== Proteins of whole adult wild-type mouse testis (rows 1–352 of 1764) ==

Whole testes were taken from adult wild-type mice and their proteins measured by isobaric-labelled LC-MS/MS. These animals served as controls in a study of BAG5, a co-chaperone that works with the Hsp70 chaperone HSPA8. BAG5 is made in elongating spermatids and is needed to assemble the head-tail coupling apparatus that joins the sperm head to its tail.

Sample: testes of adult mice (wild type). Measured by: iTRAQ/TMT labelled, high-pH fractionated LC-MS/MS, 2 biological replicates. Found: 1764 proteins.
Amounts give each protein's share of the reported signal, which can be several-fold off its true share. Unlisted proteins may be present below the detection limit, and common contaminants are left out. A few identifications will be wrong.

Ldhc (L-lactate dehydrogenase C chain): 32000 ppm; Aldh2 (Aldehyde dehydrogenase, mitochondrial): 22000 ppm; Hspa2 (Heat shock-related 70 kDa protein 2): 21000 ppm; Myh9 (Myosin-9): 16000 ppm; H4c1 (Histone H4): 16000 ppm; Tubb4b (Tubulin beta-4B chain): 14000 ppm; Pdia3 (Protein disulfide-isomerase A3): 14000 ppm; Atp5f1a (ATP synthase F(1) complex subunit alpha, mitochondrial): 13000 ppm; H2bc3 (Histone H2B type 1-B): 13000 ppm; Eef1a1 (Elongation factor 1-alpha 1): 11000 ppm; Atp5f1b (ATP synthase F(1) complex catalytic subunit beta, mitochondrial): 10000 ppm; Gpx4 (Glutathione peroxidase): 9700 ppm; Myo6 (Unconventional myosin-VI): 9200 ppm; Pgk2 (Phosphoglycerate kinase 2): 8800 ppm; P4hb (Protein disulfide-isomerase): 8400 ppm; Pkm (Pyruvate kinase PKM): 8300 ppm; Ldhal6b (L-lactate dehydrogenase): 8300 ppm; Hk1 (Hexokinase-1): 8200 ppm.
H1-2 (Histone H1.2): 8200 ppm; Hsp90aa1 (Heat shock protein HSP 90-alpha): 8100 ppm; Eno1 (Alpha-enolase): 8000 ppm; Got2 (Aspartate aminotransferase, mitochondrial): 7400 ppm; Aco2 (Aconitate hydratase, mitochondrial): 7000 ppm; Gstm2 (Glutathione S-transferase Mu 2): 6900 ppm; Hnrnpa2b1 (Heterogeneous nuclear ribonucleoproteins A2/B1): 6700 ppm; Ywhae (14-3-3 protein epsilon): 6600 ppm; Gstm1 (Glutathione S-transferase Mu 1): 6200 ppm; Hspd1 (60 kDa heat shock protein, mitochondrial): 5700 ppm; Ywhaz (14-3-3 protein zeta/delta): 5700 ppm; Hspa4l (Heat shock 70 kDa protein 4L): 5700 ppm; Calm2 (Calmodulin-2): 5200 ppm; Sucla2 (Succinate--CoA ligase [ADP-forming] subunit beta, mitochondrial): 5100 ppm; Immt (MICOS complex subunit MIC60): 5100 ppm; Pdha2 (Pyruvate dehydrogenase E1 component subunit alpha, testis-specific form, mitochondrial): 5000 ppm; Vcp (Transitional endoplasmic reticulum ATPase): 5000 ppm; Dlat (Dihydrolipoyllysine-residue acetyltransferase component of pyruvate dehydrogenase complex, mitochondrial): 4900 ppm.
Fabp9 (Fatty acid-binding protein 9): 4800 ppm; Gstm5 (Glutathione S-transferase Mu 5): 4800 ppm; H2ac1 (Histone H2A): 4700 ppm; Myl9 (Myosin regulatory light polypeptide 9): 4700 ppm; Aldh1a1 (Aldehyde dehydrogenase 1A1): 4500 ppm; Mdh2 (Malate dehydrogenase, mitochondrial): 4500 ppm; Sod1 (Superoxide dismutase [Cu-Zn]): 4200 ppm; Prdx1 (Peroxiredoxin-1): 3800 ppm; Pdhb (Pyruvate dehydrogenase E1 component subunit beta, mitochondrial): 3700 ppm; Uqcrc2 (Cytochrome b-c1 complex subunit 2, mitochondrial): 3600 ppm; Hadha (Trifunctional enzyme subunit alpha, mitochondrial): 3500 ppm; Rpn1 (Dolichyl-diphosphooligosaccharide--protein glycosyltransferase subunit 1): 3400 ppm; Dnah8 (Dynein axonemal heavy chain 8): 3400 ppm; H2ax (Histone H2AX): 3400 ppm; Gpd2 (Glycerol-3-phosphate dehydrogenase, mitochondrial): 3300 ppm; Sord (Sorbitol dehydrogenase): 3300 ppm; Ppib (Peptidyl-prolyl cis-trans isomerase B): 3200 ppm; Lztfl1 (Leucine zipper transcription factor-like protein 1): 3200 ppm.
Hspa9 (Stress-70 protein, mitochondrial): 3200 ppm; Col1a1 (Collagen alpha-1(I) chain): 3200 ppm; Cand1 (Cullin-associated NEDD8-dissociated protein 1): 3100 ppm; Hyou1 (Hypoxia up-regulated protein 1): 3000 ppm; Akap3 (A-kinase anchor protein 3): 3000 ppm; Tekt5 (Tektin-5): 3000 ppm; Aldh6a1 (Methylmalonate-semialdehyde/malonate-semialdehyde dehydrogenase [acylating], mitochondrial): 2900 ppm; Asrgl1 (Isoaspartyl peptidase/L-asparaginase): 2900 ppm; Atp2a2 (Sarcoplasmic/endoplasmic reticulum calcium ATPase 2): 2900 ppm; Sccpdh (Saccharopine dehydrogenase-like oxidoreductase): 2900 ppm; Cct4 (T-complex protein 1 subunit delta): 2900 ppm; Dnah17 (Dynein axonemal heavy chain 17): 2800 ppm; Abhd16a (Phosphatidylserine lipase ABHD16A): 2800 ppm; Cox4i1 (Cytochrome c oxidase subunit 4 isoform 1, mitochondrial): 2800 ppm; Uqcrc1 (Cytochrome b-c1 complex subunit 1, mitochondrial): 2800 ppm; Prelp (Prolargin): 2700 ppm; Tpp2 (Tripeptidyl-peptidase 2): 2700 ppm; Ogdh (2-oxoglutarate dehydrogenase complex component E1): 2700 ppm.
Acta2 (Actin, aortic smooth muscle): 2600 ppm; Pabpc1 (Polyadenylate-binding protein 1): 2600 ppm; Lmna (Prelamin-A/C): 2600 ppm; Krt8 (Keratin, type II cytoskeletal 8): 2500 ppm; Gk2 (Glycerol kinase 2): 2500 ppm; Tcp1 (T-complex protein 1 subunit alpha): 2500 ppm; Mrpl39 (Large ribosomal subunit protein mL39): 2400 ppm; Hadhb (Trifunctional enzyme subunit beta, mitochondrial): 2400 ppm; Spesp1 (Sperm equatorial segment protein 1): 2300 ppm; Gpi (Glucose-6-phosphate isomerase): 2300 ppm; Sdha (Succinate dehydrogenase [ubiquinone] flavoprotein subunit, mitochondrial): 2300 ppm; Cox5a (Cytochrome c oxidase subunit 5A, mitochondrial): 2300 ppm; Tkfc (Triokinase/FMN cyclase): 2300 ppm; Rab2a (Ras-related protein Rab-2A): 2200 ppm; Dld (Dihydrolipoyl dehydrogenase, mitochondrial): 2200 ppm; Tpi1 (Triosephosphate isomerase): 2200 ppm; Stip1 (Stress-induced-phosphoprotein 1): 2200 ppm; Acot9 (Acyl-coenzyme A thioesterase 9, mitochondrial): 2200 ppm.
Cltc (Clathrin heavy chain 1): 2200 ppm; Tf (Serotransferrin): 2200 ppm; Cct5 (T-complex protein 1 subunit epsilon): 2100 ppm; Dbil5 (Diazepam-binding inhibitor-like 5): 2100 ppm; Atp1a4 (Sodium/potassium-transporting ATPase subunit alpha-4): 2100 ppm; Clgn (Calmegin): 2100 ppm; Cabyr (Calcium-binding tyrosine-(Y)-phosphorylation regulated (Fibrousheathin 2)): 2100 ppm; Flna (Filamin-A): 2000 ppm; Phb2 (Prohibitin-2): 2000 ppm; H1-1 (Histone H1.1): 2000 ppm; Spata18 (Mitochondria-eating protein): 2000 ppm; Cs (Citrate synthase, mitochondrial): 2000 ppm; Suclg1 (Succinate--CoA ligase [ADP/GDP-forming] subunit alpha, mitochondrial): 1900 ppm; Fsip2 (Fibrous sheath-interacting protein 2): 1900 ppm; Gykl1 (Glycerol kinase): 1900 ppm; Cabs1 (Calcium-binding and spermatid-specific protein 1): 1900 ppm; Pgp (Glycerol-3-phosphate phosphatase): 1800 ppm; Naga (Alpha-galactosidase): 1800 ppm.
Rcn1 (Reticulocalbin-1): 1800 ppm; Smcp (Sperm mitochondrial-associated cysteine-rich protein): 1800 ppm; Letm1 (Mitochondrial proton/calcium exchanger protein): 1800 ppm; Uggt1 (UDP-glucose:glycoprotein glucosyltransferase 1): 1800 ppm; Ment (Protein MENT): 1800 ppm; Odf2 (Cenexin): 1700 ppm; Lmnb1 (Lamin-B1): 1700 ppm; Ndufs1 (NADH-ubiquinone oxidoreductase 75 kDa subunit, mitochondrial): 1600 ppm; Vcl (Vinculin): 1600 ppm; Hmgcs2 (Hydroxymethylglutaryl-CoA synthase, mitochondrial): 1600 ppm; Cfl1 (Cofilin-1): 1600 ppm; Dars1 (Aspartate--tRNA ligase, cytoplasmic): 1600 ppm; 1700009N14Rik (GTP-binding nuclear protein Ran): 1600 ppm; Tex44 (Testis-expressed protein 44): 1600 ppm; Col6a2 (Collagen alpha-2(VI) chain): 1500 ppm; Glul (Glutamine synthetase): 1500 ppm; SPMIP6 (Sperm microtubule inner protein 6): 1500 ppm; Pdia6 (Protein disulfide-isomerase A6): 1500 ppm.
Cox6c (Cytochrome c oxidase subunit 6C): 1500 ppm; Psip1 (PC4 and SFRS1-interacting protein): 1500 ppm; Park7 (Parkinson disease protein 7 homolog): 1500 ppm; Ldhd (Probable D-lactate dehydrogenase, mitochondrial): 1500 ppm; Slc25a5 (ADP/ATP translocase 2): 1500 ppm; Hspe1-rs1 (CPN10-like protein): 1500 ppm; Cox5b (Cytochrome c oxidase subunit 5B, mitochondrial): 1400 ppm; Serpina1d (Alpha-1-antitrypsin 1-4): 1400 ppm; Actbl2 (Beta-actin-like protein 2): 1400 ppm; Scp2 (Sterol carrier protein 2): 1400 ppm; Fkbp4 (Peptidyl-prolyl cis-trans isomerase FKBP4): 1400 ppm; Rpl7 (Large ribosomal subunit protein uL30): 1400 ppm; Uqcrfs1 (Cytochrome b-c1 complex subunit Rieske, mitochondrial): 1400 ppm; Lap3 (Cytosol aminopeptidase): 1400 ppm; Rpl6 (Large ribosomal subunit protein eL6): 1400 ppm; Cimap1a (Ciliary microtubule associated protein 1A): 1400 ppm; Col6a1 (Collagen alpha-1(VI) chain): 1400 ppm; Dctn1 (Dynactin subunit 1): 1400 ppm.
Pdhx (Pyruvate dehydrogenase protein X component, mitochondrial): 1400 ppm; Erlin2 (Erlin-2): 1300 ppm; Lsm8 (U6 snRNA-associated Sm-like protein LSm8): 1300 ppm; Myo5a (Unconventional myosin-Va): 1300 ppm; Ipo5 (Importin-5): 1300 ppm; Hdgfl3 (Hepatoma-derived growth factor-related protein 3): 1300 ppm; Izumo4 (Izumo sperm-egg fusion protein 4): 1300 ppm; Atp5po (ATP synthase peripheral stalk subunit OSCP, mitochondrial): 1200 ppm; Bspry (B box and SPRY domain-containing protein): 1200 ppm; H1-4 (Histone H1.4): 1200 ppm; Acyp1 (Acylphosphatase-1): 1200 ppm; Fasn (Fatty acid synthase): 1200 ppm; Nudc (Nuclear migration protein nudC): 1200 ppm; Prdx5 (Peroxiredoxin-5, mitochondrial): 1200 ppm; Rps3a (Small ribosomal subunit protein eS1): 1200 ppm; Atp1a1 (Sodium/potassium-transporting ATPase subunit alpha-1): 1200 ppm; Ahnak (AHNAK): 1200 ppm; Tkt (Transketolase): 1200 ppm.
Mtarc2 (Mitochondrial amidoxime reducing component 2): 1200 ppm; Fh (Fumarate hydratase, mitochondrial): 1200 ppm; 4932415D10Rik (RIKEN cDNA 4932415D10 gene): 1200 ppm; Rplp2 (Large ribosomal subunit protein P2): 1200 ppm; Anxa5 (Annexin A5): 1200 ppm; Psmb5 (Proteasome subunit beta type-5): 1100 ppm; Tufm (Elongation factor Tu, mitochondrial): 1100 ppm; Hnrnpl (Heterogeneous nuclear ribonucleoprotein L): 1100 ppm; Tekt4 (Tektin-4): 1100 ppm; Sbds (Ribosome maturation protein SBDS): 1100 ppm; Gatd3 (Glutamine amidotransferase-like class 1 domain-containing protein 3, mitochondrial): 1100 ppm; Mdh1 (Malate dehydrogenase, cytoplasmic): 1100 ppm; Acox3 (Peroxisomal acyl-coenzyme A oxidase 3): 1100 ppm; Lrrc37a (Leucine-rich repeat-containing 37A): 1100 ppm; Cby2 (Protein chibby homolog 2): 1100 ppm; Iah1 (Isoamyl acetate-hydrolyzing esterase 1 homolog): 1100 ppm; Iqcn (IQ domain-containing protein N): 1100 ppm; Pcm1 (Pericentriolar material 1 protein): 1100 ppm.
Erp44 (Endoplasmic reticulum resident protein 44): 1100 ppm; Hspa1l (Heat shock 70 kDa protein 1-like): 1100 ppm; Etfa (Electron transfer flavoprotein subunit alpha, mitochondrial): 1100 ppm; Ropn1 (Ropporin-1): 1100 ppm; Tecr (Very-long-chain enoyl-CoA reductase): 1100 ppm; Sptbn1 (Spectrin beta chain, non-erythrocytic 1): 1100 ppm; Glud1 (Glutamate dehydrogenase 1, mitochondrial): 1100 ppm; Col12a1 (Collagen alpha-1(XII) chain): 1100 ppm; Prss21 (Testisin): 1000 ppm; Dnai1 (Dynein axonemal intermediate chain 1): 1000 ppm; Sdhb (Succinate dehydrogenase [ubiquinone] iron-sulfur subunit, mitochondrial): 1000 ppm; Map4 (Microtubule-associated protein 4): 1000 ppm; Prdx2 (Peroxiredoxin-2): 1000 ppm; Armt1 (Damage-control phosphatase ARMT1): 1000 ppm; Arf3 (ADP-ribosylation factor 3): 1000 ppm; Prkaca (cAMP-dependent protein kinase catalytic subunit alpha): 1000 ppm; Cpsf7 (Cleavage and polyadenylation specificity factor subunit 7): 1000 ppm; Gcn1 (Stalled ribosome sensor GCN1): 980 ppm.
Apoa1 (Apolipoprotein A-I): 980 ppm; Prpf8 (Pre-mRNA-processing-splicing factor 8): 980 ppm; Echs1 (Enoyl-CoA hydratase, mitochondrial): 970 ppm; Cfap58 (Cilia- and flagella-associated protein 58): 970 ppm; Cisd1 (CDGSH iron-sulfur domain-containing protein 1): 970 ppm; Ywhaq (14-3-3 protein theta): 960 ppm; Fxr1 (RNA-binding protein FXR1): 960 ppm; Idh1 (Isocitrate dehydrogenase [NADP] cytoplasmic): 940 ppm; Nucb2 (Nucleobindin-2): 940 ppm; Sfpq (Splicing factor, proline- and glutamine-rich): 930 ppm; Gstp1 (Glutathione S-transferase P 1): 920 ppm; Sptan1 (Spectrin alpha chain, non-erythrocytic 1): 900 ppm; Stom (Stomatin): 890 ppm; Dlst (Dihydrolipoyllysine-residue succinyltransferase component of 2-oxoglutarate dehydrogenase complex, mitochondrial): 880 ppm; Chdh (Choline dehydrogenase, mitochondrial): 870 ppm; Gsta4 (Glutathione S-transferase A4): 860 ppm; Hsd17b4 (Peroxisomal multifunctional enzyme type 2): 850 ppm; Bcap31 (B-cell receptor-associated protein 31): 850 ppm.
Lmnb2 (Lamin-B2): 850 ppm; Hagh (Hydroxyacylglutathione hydrolase, mitochondrial): 850 ppm; Tekt2 (Tektin-2): 840 ppm; Arhgdia (Rho GDP-dissociation inhibitor 1): 840 ppm; Atp5pd (ATP synthase peripheral stalk subunit d, mitochondrial): 840 ppm; Shmt2 (Serine hydroxymethyltransferase, mitochondrial): 830 ppm; Tekt1 (Tektin-1): 820 ppm; Rpl13 (Large ribosomal subunit protein eL13): 820 ppm; Ces1d (Carboxylesterase 1D): 820 ppm; Suox (Sulfite oxidase, mitochondrial): 820 ppm; Snrnp200 (U5 small nuclear ribonucleoprotein 200 kDa helicase): 820 ppm; Dhrs1 (Dehydrogenase/reductase SDR family member 1): 810 ppm; Pcbp1 (Poly(rC)-binding protein 1): 810 ppm; Mthfd1l (Monofunctional C1-tetrahydrofolate synthase, mitochondrial): 810 ppm; Aldoart2 (Fructose-bisphosphate aldolase): 810 ppm; Ak2 (Adenylate kinase 2, mitochondrial): 800 ppm; Psmc2 (26S proteasome regulatory subunit 7): 790 ppm; Acaa2 (Uncharacterized protein): 780 ppm.
Spata20 (Spermatogenesis-associated protein 20): 780 ppm; Psma5 (Proteasome subunit alpha type-5): 770 ppm; Cars1 (Cysteine--tRNA ligase, cytoplasmic): 770 ppm; Rps8 (Small ribosomal subunit protein eS8): 760 ppm; Syngr4 (Synaptogyrin-4): 750 ppm; Acrbp (Acrosin-binding protein): 750 ppm; Idh2 (Isocitrate dehydrogenase [NADP], mitochondrial): 750 ppm; Txnrd3 (Thioredoxin reductase 3): 750 ppm; Nucb1 (Nucleobindin-1): 750 ppm; Basp1 (Brain acid soluble protein 1): 740 ppm; Cpt2 (Carn_acyltransf domain-containing protein): 730 ppm; Rps9 (Small ribosomal subunit protein uS4): 730 ppm; Idh3b (Isocitrate dehydrogenase): 730 ppm; Ipo4 (Importin-4): 730 ppm; Atp5mk (ATP synthase F(0) complex subunit k, mitochondrial): 730 ppm; Acad9 (Complex I assembly factor ACAD9, mitochondrial): 720 ppm; Ndufa4 (Cytochrome c oxidase subunit NDUFA4): 720 ppm; Prdx3 (Thioredoxin-dependent peroxide reductase, mitochondrial): 710 ppm.
Hibadh (3-hydroxyisobutyrate dehydrogenase, mitochondrial): 710 ppm; Myh7 (Myh7 protein): 710 ppm; Mybbp1a (Myb-binding protein 1A): 710 ppm; Psmc1 (26S proteasome regulatory subunit 4): 710 ppm; Acadvl (Very long-chain specific acyl-CoA dehydrogenase, mitochondrial): 700 ppm; Lman2 (Vesicular integral-membrane protein VIP36): 700 ppm; Mlec (Malectin): 700 ppm; Lrrc34 (Leucine-rich repeat-containing protein 34): 690 ppm; Sart1 (U4/U6.U5 tri-snRNP-associated protein 1): 690 ppm; Etfb (Electron transfer flavoprotein subunit beta): 690 ppm; Chmp4b (Charged multivesicular body protein 4b): 690 ppm; Ak3 (GTP:AMP phosphotransferase AK3, mitochondrial): 680 ppm; Mesd (LRP chaperone MESD): 680 ppm; Mtch2 (Mitochondrial carrier homolog 2): 670 ppm; Ddost (Dolichyl-diphosphooligosaccharide--protein glycosyltransferase 48 kDa subunit): 670 ppm; Ckap4 (Cytoskeleton-associated protein 4): 670 ppm; Hsd17b12 (Very-long-chain 3-oxoacyl-CoA reductase): 670 ppm; Cox7a2 (Cytochrome c oxidase subunit 7A2, mitochondrial): 670 ppm.
Cimip2a (Ciliary microtubule inner protein 2A): 660 ppm; Phb1 (Prohibitin 1): 660 ppm; Spaca9 (Sperm acrosome-associated protein 9): 660 ppm; Isca2 (Iron-sulfur cluster assembly 2 homolog, mitochondrial): 660 ppm; Hint1 (Adenosine 5'-monophosphoramidase HINT1): 660 ppm; Rab1b (Ras-related protein Rab-1B): 650 ppm; Tubb5 (Tubulin beta-5 chain): 650 ppm; Slc25a1 (Tricarboxylate transport protein, mitochondrial): 650 ppm; Lamtor2 (Ragulator complex protein LAMTOR2): 650 ppm; Serpina3k (Serine protease inhibitor A3K): 640 ppm; Plb1 (Phospholipase B1, membrane-associated): 640 ppm; Ube2n (Ubiquitin-conjugating enzyme E2 N): 640 ppm; Khsrp (Far upstream element-binding protein 2): 640 ppm; Ak1 (Adenylate kinase isoenzyme 1): 630 ppm; Arpc3 (Actin-related protein 2/3 complex subunit 3): 630 ppm; Tektl1 (Tektin-like protein 1): 630 ppm; Arf5 (ADP-ribosylation factor 5): 630 ppm; Dnai3 (Dynein axonemal intermediate chain 3): 620 ppm.
Tfg (TFG protein): 620 ppm; Eif4a3 (Eukaryotic initiation factor 4A-III): 610 ppm; Erp29 (Endoplasmic reticulum resident protein 29): 610 ppm; Cyb5r3 (NADH-cytochrome b5 reductase 3): 610 ppm; Mpc2 (Mitochondrial pyruvate carrier 2): 610 ppm; Hp1bp3 (Heterochromatin protein 1-binding protein 3): 610 ppm; Psmb4 (Proteasome subunit beta type-4): 600 ppm; Cfap43 (Cilia- and flagella-associated protein 43): 590 ppm; Iars2 (Isoleucine--tRNA ligase, mitochondrial): 590 ppm; Gstm7 (Glutathione S-transferase Mu 7): 590 ppm; Aldh1a7 (Aldehyde dehydrogenase, cytosolic 1): 590 ppm; Txn (Thioredoxin): 590 ppm; Eci1 (Enoyl-CoA delta isomerase 1, mitochondrial): 590 ppm; Dync2h1 (Cytoplasmic dynein 2 heavy chain 1): 590 ppm; Phgdh (D-3-phosphoglycerate dehydrogenase): 590 ppm; Numa1 (Nuclear mitotic apparatus protein 1): 590 ppm; Rbm14 (RNA-binding protein 14): 580 ppm; Copa (Coatomer subunit alpha): 580 ppm.
Macroh2a1 (Histone H2A): 580 ppm; Armc12 (Armadillo repeat-containing protein 12): 580 ppm; Ranbp1 (Ran-specific GTPase-activating protein): 580 ppm; Psmc5 (26S proteasome regulatory subunit 8): 580 ppm; Cyct (Cytochrome c, testis-specific): 580 ppm; Rpl13a (Large ribosomal subunit protein uL13): 580 ppm; Nup93 (Nuclear pore complex protein Nup93): 570 ppm; Eif3a (Eukaryotic translation initiation factor 3 subunit A): 570 ppm; Ywhah (14-3-3 protein eta): 570 ppm; Slc16a7 (Monocarboxylate transporter 2): 570 ppm; Psmb2 (Proteasome subunit beta type-2): 570 ppm; Ropn1l (Ropporin-1-like protein): 570 ppm; Psmb6 (Proteasome subunit beta type-6): 570 ppm; Rpsa (Small ribosomal subunit protein uS2): 570 ppm; Chchd6 (MICOS complex subunit Mic25): 570 ppm; Eloc (Elongin-C): 560 ppm; Psmd1 (26S proteasome non-ATPase regulatory subunit 1): 560 ppm; Tsga10 (Testis-specific gene 10 protein): 550 ppm.
Atp6v1a (V-type proton ATPase catalytic subunit A): 550 ppm; Ass1 (Argininosuccinate synthase): 550 ppm; Cyb5b (Cytochrome b5 type B): 550 ppm; Lancl1 (Glutathione S-transferase LANCL1): 550 ppm; Csnk2a1 (Casein kinase II subunit alpha): 550 ppm; Acaa1a (Uncharacterized protein): 550 ppm; Hnrnpd (Heterogeneous nuclear ribonucleoprotein D0): 540 ppm; Pspc1 (Paraspeckle component 1): 540 ppm; Gm884 (Predicted gene 884): 540 ppm; Wdr35 (WD repeat-containing protein 35): 540 ppm; Acadm (Medium-chain specific acyl-CoA dehydrogenase, mitochondrial): 540 ppm; Pam16 (Mitochondrial import inner membrane translocase subunit TIM16): 540 ppm; H2az2 (Histone H2A.V): 540 ppm; Aldh4a1 (Delta-1-pyrroline-5-carboxylate dehydrogenase, mitochondrial): 540 ppm; Ivd (Isovaleryl-CoA dehydrogenase, mitochondrial): 530 ppm; Aldh1b1 (Aldehyde dehydrogenase X, mitochondrial): 530 ppm; Ttr (Transthyretin): 530 ppm; Dnajc10 (DnaJ homolog subfamily C member 10): 530 ppm.
Adh5 (Alcohol dehydrogenase class-3): 530 ppm; Efcab6 (EF-hand calcium-binding domain-containing protein 6): 530 ppm; Rpl10a (Large ribosomal subunit protein uL1): 530 ppm; Arf4 (ADP-ribosylation factor 4): 520 ppm; Ddb1 (DNA damage-binding protein 1): 520 ppm; Fam205c (Uncharacterized protein): 520 ppm; Polb (DNA polymerase beta): 520 ppm; Akr7a2 (Aflatoxin B1 aldehyde reductase member 2): 520 ppm; Hk2 (Hexokinase-2): 520 ppm; Usp5 (Ubiquitin carboxyl-terminal hydrolase 5): 510 ppm.

Germ-cell isoforms of metabolic enzymes rank near the top, including lactate dehydrogenase C, phosphoglycerate kinase 2 and the testis-specific pyruvate dehydrogenase E1 alpha subunit. The testis chaperone HSPA2, glutathione peroxidase 4 and fatty acid-binding protein 9 are also prominent. Together they show that developing sperm cells dominate the tissue.